Title: RPL30, 60S ribosomal protein L30, Sus scrofa

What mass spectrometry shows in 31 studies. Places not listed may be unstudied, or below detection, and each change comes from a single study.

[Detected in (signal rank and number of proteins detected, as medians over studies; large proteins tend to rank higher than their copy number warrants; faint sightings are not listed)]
* pancreas [#72 of 6500 (2 studies, 68 to 76)]
* IPEC-J2 cells (Sus scrofa with Salmonella enterica) [#190 of 2100 (1 study)]
* pancreatic ductal organoids [#420 of 8300 (1 study)]
* IPEC-J2 cells [#240 of 2000 (1 study)]
* jejunum (Sus scrofa domesticus with Porcine epidemic diarrhea virus) [#220 of 1300 (1 study)]
* liver [#380 of 3700 (2 studies, 140 to 610)]
* articular cartilage [#140 of 520 (1 study)]
* airway leukocytes [#350 of 2400 (1 study)]
* jejunum [#260 of 1300 (1 study)]
* lung [#570 of 4200 (2 studies, 410 to 720)]
* right atrium [#640 of 5200 (1 study)]
* pituitary gland [#770 of 6400 (1 study)]
* cecum [#570 of 3500 (1 study)]
* left atrium [#700 of 5200 (1 study)]
* peripheral blood mononuclear cells [#530 of 2800 (1 study)]
* heart left ventricle [#630 of 3500 (1 study)]
* granulosa cells [#670 of 3700 (2 studies, 640 to 690)]
* lung [#580 of 2800 (2 studies, 340 to 830)]
* skeletal muscle [#620 of 3000 (1 study)]
* left ventricle [#820 of 5000 (1 study)]
* jejunum [#720 of 3500 (1 study)]
* right ventricle [#880 of 5000 (1 study)]
* heart [#650 of 2400 (1 study)]
* breast [#670 of 2200 (1 study)]
* lung lower lobe [#850 of 3200 (1 study)]
* distal colon [#860 of 3200 (1 study)]
* lung upper lobe [#850 of 2900 (1 study)]
* artery [#730 of 2100 (1 study)]
* ileum [#940 of 3300 (1 study)]
* anterior pituitary cells [#1500 of 6400 (1 study)]
* stomach fundus [#970 of 2400 (1 study)]
* kidney [#1300 of 3300 (1 study)]
* caudate nucleus [#1600 of 5100 (1 study)]
* glomerulus [#890 of 1400 (1 study)]
* endometrium [#1900 of 5100 (1 study)]
* proximal colon [#1600 of 3500 (1 study)]
* duodenum [#1700 of 3500 (1 study)]
* cerebral cortex [#2000 of 4600 (1 study)]

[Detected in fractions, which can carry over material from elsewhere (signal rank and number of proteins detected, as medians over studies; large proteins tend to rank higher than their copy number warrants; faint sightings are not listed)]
* liver, microsomes [#110 of 1800 (1 study)]
* small intestine, decellularized extracellular matrix [#96 of 730 (1 study)]
* liver, microsomes [#170 of 1600 (1 study)]
* small intestine, extracellular matrix [#190 of 700 (1 study)]
* artery, decellularized extracellular matrix [#700 of 2400 (1 study)]